# Cerebrospinal fluid proteome of adults with systemic lupus erythematosus

Cerebrospinal fluid was sampled from adults with systemic lupus erythematosus, an autoimmune disease that can affect the brain and nerves as well as skin, joints and kidneys. The proteins were measured by label-free data-independent mass spectrometry. Proteins likely to come from blood during sampling or from hair and skin during handling were removed, and the patients are pooled here without a healthy comparison group.

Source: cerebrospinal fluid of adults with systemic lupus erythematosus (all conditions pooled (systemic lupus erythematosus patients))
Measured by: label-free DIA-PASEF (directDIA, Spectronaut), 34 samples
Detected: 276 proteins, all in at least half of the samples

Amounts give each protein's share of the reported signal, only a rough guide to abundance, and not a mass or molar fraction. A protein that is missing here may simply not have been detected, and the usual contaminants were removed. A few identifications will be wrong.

1. ALB Albumin; 20%
2. TF Serotransferrin; 13%
3. PTGDS Prostaglandin-H2 D-isomerase; 6.9%
4. CST3 Cystatin-C; 6%
5. SERPINA1 Alpha-1-antitrypsin; 3.9%
6. HPX Hemopexin; 3.3%
7. APOD Apolipoprotein D; 3.2%
8. APOE Apolipoprotein E; 2.8%
9. APOA1 Apolipoprotein A-I; 2.4%
10. AGT Angiotensinogen; 2.4%
11. CLU Clusterin; 2.3%
12. IGHG2 Immunoglobulin heavy constant gamma 2; 1.9%
13. APOA2 Apolipoprotein A-II; 1.7%
14. ORM1 Alpha-1-acid glycoprotein 1; 1.7%
15. C3 Complement C3; 1.6%
16. TTR Transthyretin; 1.5%
17. GC Vitamin D-binding protein; 0.95%
18. SERPINA3 Alpha-1-antichymotrypsin; 0.91%
19. PSAP Prosaposin; 0.85%
20. DKK3 Dickkopf-related protein 3; 0.84%
21. SERPINF1 Pigment epithelium-derived factor; 0.68%
22. A1BG Alpha-1B-glycoprotein; 0.52%
23. AHSG Alpha-2-HS-glycoprotein; 0.52%
24. IGKC Immunoglobulin kappa constant; 0.48%
25. GSN Gelsolin; 0.47%
26. CP Ceruloplasmin; 0.47%
27. HP Haptoglobin; 0.44%
28. SERPING1 Plasma protease C1 inhibitor; 0.43%
29. A2M Alpha-2-macroglobulin; 0.42%
30. NBL1 Neuroblastoma suppressor of tumorigenicity 1; 0.42%
31. APLP1 Amyloid beta precursor like protein 1; 0.42%
32. CFB Complement factor B; 0.39%
33. SPP1 Osteopontin; 0.39%
34. KLK6 Kallikrein-6; 0.38%
35. OGN Mimecan; 0.37%
36. B4GAT1 Beta-1,4-glucuronyltransferase 1; 0.36%
37. KNG1 Kininogen-1; 0.36%
38. IGHV3-72 Immunoglobulin heavy variable 3-72; 0.35%
39. SCG3 Secretogranin-3; 0.33%
40. ORM2 Alpha-1-acid glycoprotein 2; 0.33%
41. EFEMP1 EGF-containing fibulin-like extracellular matrix protein 1; 0.33%
42. CHL1 Neural cell adhesion molecule L1-like protein; 0.29%
43. SERPINC1 Antithrombin-III; 0.26%
44. THY1 Thy-1 membrane glycoprotein; 0.26%
45. IGHA1 Immunoglobulin heavy constant alpha 1; 0.26%
46. FBLN1 Fibulin-1; 0.24%
47. IGKV3-20 Immunoglobulin kappa variable 3-20; 0.24%
48. CHGB Secretogranin-1; 0.23%
49. GM2A Ganglioside GM2 activator; 0.22%
50. CLEC3B Tetranectin; 0.22%
51. SCG2 Secretogranin-2; 0.22%
52. SCRG1 Scrapie-responsive protein 1; 0.22%
53. APOA4 Apolipoprotein A-IV; 0.21%
54. APOH Beta-2-glycoprotein 1; 0.21%
55. NRCAM Neuronal cell adhesion molecule; 0.21%
56. CNDP1 Beta-Ala-His dipeptidase; 0.2%
57. BCAN Brevican core protein; 0.2%
58. NCAM1 Neural cell adhesion molecule 1; 0.18%
59. CFH Complement factor H; 0.18%
60. SERPIND1 Heparin cofactor 2; 0.17%
61. NELL2 Protein kinase C-binding protein NELL2; 0.17%
62. CLSTN1 Calsyntenin-1; 0.17%
63. AZGP1 Zinc-alpha-2-glycoprotein; 0.16%
64. NPTXR Neuronal pentraxin receptor; 0.16%
65. SOD3 Extracellular superoxide dismutase [Cu-Zn]; 0.15%
66. IGKV4-1 Immunoglobulin kappa variable 4-1; 0.15%
67. CNTN1 Contactin-1; 0.15%
68. SCG5 Neuroendocrine protein 7B2; 0.14%
69. FAM3C Protein FAM3C; 0.14%
70. VGF Neurosecretory protein VGF; 0.14%
71. FN1 Fibronectin; 0.14%
72. CPE Carboxypeptidase E; 0.14%
73. RBP4 Retinol-binding protein 4; 0.14%
74. FGB Fibrinogen beta chain; 0.13%
75. LRG1 Leucine-rich alpha-2-glycoprotein; 0.13%
76. B2M Beta-2-microglobulin; 0.13%
77. AFM Afamin; 0.13%
78. CHGA Chromogranin-A; 0.13%
79. PLTP Phospholipid transfer protein; 0.13%
80. PCSK1N ProSAAS; 0.12%
81. LGALS3BP Galectin-3-binding protein; 0.12%
82. CTSD Cathepsin D; 0.12%
83. NPC2 NPC intracellular cholesterol transporter 2; 0.11%
84. IGFBP7 Insulin-like growth factor-binding protein 7; 0.11%
85. SOD1 Superoxide dismutase [Cu-Zn]; 0.1%
86. C9 Complement component C9; 0.1%
87. AMBP Protein AMBP; 0.099%
88. IGHG3 Immunoglobulin heavy constant gamma 3; 0.098%
89. VTN Vitronectin; 0.095%
90. ITIH4 Inter-alpha-trypsin inhibitor heavy chain H4; 0.095%
91. SPARCL1 SPARC-like protein 1; 0.091%
92. C1S Complement C1s subcomponent; 0.087%
93. TPP1 Tripeptidyl-peptidase 1; 0.083%
94. F2 Prothrombin; 0.083%
95. PLG Plasminogen; 0.083%
96. ENPP2 Autotaxin; 0.082%
97. CDH2 Cadherin-2; 0.08%
98. PROS1 Vitamin K-dependent protein S; 0.078%
99. CRTAC1 Cartilage acidic protein 1; 0.077%
100. PAM Peptidyl-glycine alpha-amidating monooxygenase; 0.075%
101. FGA Fibrinogen alpha chain; 0.074%
102. CD14 Monocyte differentiation antigen CD14; 0.074%
103. APOC3 Apolipoprotein C-III; 0.072%
104. FGG Fibrinogen gamma chain; 0.071%
105. C4A Complement C4-A; 0.07%
106. APP Amyloid-beta precursor protein; 0.069%
107. NPTX1 Neuronal pentraxin-1; 0.066%
108. IGFBP6 Insulin-like growth factor-binding protein 6; 0.064%
109. C1QC Complement C1q subcomponent subunit C; 0.061%
110. LSAMP Limbic system-associated membrane protein; 0.06%
111. CDH13 Cadherin-13; 0.059%
112. NEGR1 Neuronal growth regulator 1; 0.056%
113. MFAP4 Microfibril-associated glycoprotein 4; 0.056%
114. IGF2 Insulin-like growth factor 2; 0.055%
115. FBLN5 Fibulin-5; 0.054%
116. PCOLCE Procollagen C-endopeptidase enhancer 1; 0.054%
117. PENK Proenkephalin-A; 0.053%
118. SERPINA6 Corticosteroid-binding globulin; 0.053%
119. CD44 CD44 antigen; 0.053%
120. IGLV1-47 Immunoglobulin lambda variable 1-47; 0.052%
121. C7 Complement component C7; 0.052%
122. TIMP1 Metalloproteinase inhibitor 1; 0.05%
123. CD59 CD59 glycoprotein; 0.05%
124. CNTN2 Contactin-2; 0.048%
125. CADM3 Cell adhesion molecule 3; 0.047%
126. OMG Oligodendrocyte-myelin glycoprotein; 0.045%
127. PRNP Major prion protein; 0.044%
128. LDHB L-lactate dehydrogenase B chain; 0.044%
129. C4B Complement C4-B; 0.043%
130. NEO1 Neogenin; 0.043%
131. CFI Complement factor I; 0.042%
132. NTM Neurotrimin; 0.042%
133. RELN Reelin; 0.042%
134. C1R Complement C1r subcomponent; 0.04%
135. CADM4 Cell adhesion molecule 4; 0.039%
136. CADM1 Cell adhesion molecule 1; 0.038%
137. SPARC SPARC; 0.038%
138. LYZ Lysozyme C; 0.036%
139. ATP6AP1 V-type proton ATPase subunit S1; 0.036%
140. IGHG4 Immunoglobulin heavy constant gamma 4; 0.036%
141. RNASE1 Ribonuclease pancreatic; 0.035%
142. IGFBP2 Insulin-like growth factor-binding protein 2; 0.034%
143. P0DOX5 Immunoglobulin gamma-1 heavy chain; 0.034%
144. PIK3IP1 Phosphoinositide-3-kinase-interacting protein 1; 0.034%
145. APLP2 Amyloid beta precursor like protein 2; 0.033%
146. NICOL1 NELL2-interacting cell ontogeny regulator 1; 0.033%
147. CHI3L1 Chitinase-3-like protein 1; 0.032%
148. CTSB Cathepsin B; 0.032%
149. F12 Coagulation factor XII; 0.032%
150. ITIH2 Inter-alpha-trypsin inhibitor heavy chain H2; 0.032%
151. PTPRZ1 Receptor-type tyrosine-protein phosphatase zeta; 0.031%
152. LCAT Phosphatidylcholine-sterol acyltransferase; 0.031%
153. C1QB Complement C1q subcomponent subunit B; 0.029%
154. VSTM2A V-set and transmembrane domain-containing protein 2A; 0.029%
155. NRXN3 Neurexin-3; 0.028%
156. GPX3 Glutathione peroxidase 3; 0.028%
157. NFASC Neurofascin; 0.027%
158. NCAN Neurocan core protein; 0.027%
159. DAG1 Dystroglycan 1; 0.027%
160. HRG Histidine-rich glycoprotein; 0.027%
161. WFIKKN2 WAP, Kazal, immunoglobulin, Kunitz and NTR domain-containing protein 2; 0.025%
162. MCAM Cell surface glycoprotein MUC18; 0.025%
163. SERPINA4 Kallistatin; 0.025%
164. OMD Osteomodulin; 0.024%
165. CSF1R Macrophage colony-stimulating factor 1 receptor; 0.024%
166. LUM Lumican; 0.024%
167. HPR Haptoglobin-related protein; 0.024%
168. ECM1 Extracellular matrix protein 1; 0.024%
169. ALCAM CD166 antigen; 0.023%
170. C1QA Complement C1q subcomponent subunit A; 0.023%
171. SERPINA7 Thyroxine-binding globulin; 0.022%
172. LYNX1 Ly-6/neurotoxin-like protein 1; 0.022%
173. APOM Apolipoprotein M; 0.022%
174. NCAM2 Neural cell adhesion molecule 2; 0.021%
175. COL18A1 Collagen alpha-1(XVIII) chain; 0.021%
176. BTD Biotinidase; 0.02%
177. SAA4 Serum amyloid A-4 protein; 0.02%
178. IGHV3-49 Immunoglobulin heavy variable 3-49; 0.019%
179. COL1A1 Collagen alpha-1(I) chain; 0.019%
180. P0DOX7 Immunoglobulin kappa light chain; 0.019%
181. C2 Complement C2; 0.019%
182. CALR Calreticulin; 0.018%
183. COL6A1 Collagen alpha-1(VI) chain; 0.018%
184. EPHA4 Ephrin type-A receptor 4; 0.018%
185. PEBP4 Phosphatidylethanolamine-binding protein 4; 0.017%
186. APOC2 Apolipoprotein C-II; 0.017%
187. IGSF8 Immunoglobulin superfamily member 8; 0.017%
188. FCGBP IgGFc-binding protein; 0.016%
189. ITIH1 Inter-alpha-trypsin inhibitor heavy chain H1; 0.016%
190. C8A Complement component C8 alpha chain; 0.015%
191. SERPINF2 Alpha-2-antiplasmin; 0.015%
192. ADGRL1 Adhesion G protein-coupled receptor L1; 0.015%
193. SERPINI1 Neuroserpin; 0.015%
194. LYVE1 Lymphatic vessel endothelial hyaluronic acid receptor 1; 0.015%
195. PTPRN2 Receptor-type tyrosine-protein phosphatase N2; 0.014%
196. IGLV3-9 Immunoglobulin lambda variable 3-9; 0.014%
197. F5 Coagulation factor V; 0.014%
198. C8G Complement component C8 gamma chain; 0.014%
199. APOC1 Apolipoprotein C-I; 0.014%
200. TGFBI Transforming growth factor-beta-induced protein ig-h3; 0.014%
201. NRXN2 Neurexin-2; 0.014%
202. P0DOX2 Immunoglobulin alpha-2 heavy chain; 0.014%
203. CTSL Procathepsin L; 0.013%
204. PTPRG Receptor-type tyrosine-protein phosphatase gamma; 0.013%
205. PON1 Serum paraoxonase/arylesterase 1; 0.013%
206. AGRN Agrin; 0.013%
207. MEGF8 Multiple epidermal growth factor-like domains protein 8; 0.013%
208. RNASET2 Ribonuclease T2; 0.013%
209. FGFR2 Fibroblast growth factor receptor 2; 0.012%
210. ITM2B Integral membrane protein 2B; 0.012%
211. CCN3 CCN family member 3; 0.012%
212. PKM Pyruvate kinase PKM; 0.012%
213. POMGNT1 Protein O-linked-mannose beta-1,2-N-acetylglucosaminyltransferase 1; 0.012%
214. PPIB Peptidyl-prolyl cis-trans isomerase B; 0.012%
215. EXTL2 Exostosin-like 2; 0.011%
216. IGHV3-15 Immunoglobulin heavy variable 3-15; 0.011%
217. C5 Complement C5; 0.011%
218. SEMA7A Semaphorin-7A; 0.011%
219. MMP2 72 kDa type IV collagenase; 0.011%
220. ALDOC Fructose-bisphosphate aldolase C; 0.011%
221. LGALS1 Galectin-1; 0.011%
222. LMAN2 Vesicular integral-membrane protein VIP36; 0.011%
223. CPQ Carboxypeptidase Q; 0.011%
224. AXL Tyrosine-protein kinase receptor UFO; 0.01%
225. CFHR2 Complement factor H-related protein 2; 0.0097%
226. IGHM Immunoglobulin heavy constant mu; 0.0096%
227. IGFALS Insulin-like growth factor-binding protein complex acid labile subunit; 0.0095%
228. PGLYRP2 N-acetylmuramoyl-L-alanine amidase; 0.0093%
229. HBB Hemoglobin subunit beta; 0.0093%
230. NRXN1 Neurexin-1; 0.0093%
231. HBA1 Hemoglobin subunit alpha; 0.0091%
232. FUCA2 Plasma alpha-L-fucosidase; 0.0091%
233. ALDOA Fructose-bisphosphate aldolase A; 0.0091%
234. IGLV3-19 Immunoglobulin lambda variable 3-19; 0.009%
235. ENDOD1 Endonuclease domain-containing 1 protein; 0.0085%
236. GFRA2 GDNF family receptor alpha-2; 0.0084%
237. LDHA L-lactate dehydrogenase A chain; 0.0084%
238. KLKB1 Plasma kallikrein; 0.008%
239. IGLV3-25 Immunoglobulin lambda variable 3-25; 0.0079%
240. LY6H Lymphocyte antigen 6H; 0.0076%
241. CNTNAP4 Contactin-associated protein-like 4; 0.0075%
242. PLD3 5'-3' exonuclease PLD3; 0.0075%
243. OPCML Opioid-binding protein/cell adhesion molecule; 0.007%
244. ISLR Immunoglobulin superfamily containing leucine-rich repeat protein; 0.0069%
245. IGLV8-61 Immunoglobulin lambda variable 8-61; 0.0069%
246. CACNA2D1 Voltage-dependent calcium channel subunit alpha-2/delta-1; 0.0063%
247. C6 Complement component C6; 0.0061%
248. CTSZ Cathepsin Z; 0.0059%
249. H4C1 Histone H4; 0.0058%
250. COL1A2 Collagen alpha-2(I) chain; 0.0058%
251. GAPDH Glyceraldehyde-3-phosphate dehydrogenase; 0.0058%
252. ENO1 Alpha-enolase; 0.0058%
253. ACTB Actin, cytoplasmic 1; 0.0056%
254. PEBP1 Phosphatidylethanolamine-binding protein 1; 0.0054%
255. FUCA1 Tissue alpha-L-fucosidase; 0.0054%
256. MAN2A2 Alpha-mannosidase 2x; 0.0053%
257. C8B Complement component C8 beta chain; 0.0052%
258. IGLV3-10 Immunoglobulin lambda variable 3-10; 0.0051%
259. ATRN Attractin; 0.0046%
260. FAT2 Protocadherin Fat 2; 0.0041%
261. TPI1 Triosephosphate isomerase; 0.0038%
262. FSTL5 Follistatin-related protein 5; 0.0037%
263. PRCP Lysosomal Pro-X carboxypeptidase; 0.0036%
264. SIRPA Tyrosine-protein phosphatase non-receptor type substrate 1; 0.0036%
265. CD5L CD5 antigen-like; 0.0032%
266. ITIH3 Inter-alpha-trypsin inhibitor heavy chain H3; 0.0032%
267. C16orf89 UPF0764 protein C16orf89; 0.003%
268. RARRES2 Retinoic acid receptor responder protein 2; 0.0028%
269. IGHV5-51 Immunoglobulin heavy variable 5-51; 0.0025%
270. HSPA5 Endoplasmic reticulum chaperone BiP; 0.0021%
271. GPLD1 Phosphatidylinositol-glycan-specific phospholipase D; 0.002%
272. IGHV1-2 Immunoglobulin heavy variable 1-2; 0.0016%
273. C4BPA C4b-binding protein alpha chain; 0.0014%
274. IGKV1-27 Immunoglobulin kappa variable 1-27; 0.0014%
275. VIM Vimentin; 0.00072%
276. IGHV1-18 Immunoglobulin heavy variable 1-18; 0.0007%

Values are each protein's share of the total measured signal, not absolute concentrations. Blood-derived proteins such as albumin and transferrin lead the list, as expected for cerebrospinal fluid, which is largely filtered from plasma. Proteins made mainly within the central nervous system also rank highly, including prostaglandin-H2 D-isomerase (beta-trace protein), cystatin C and apolipoproteins D and E. Lower down are neuronal and neuroendocrine secreted proteins such as the secretogranins, APLP1 and CHL1.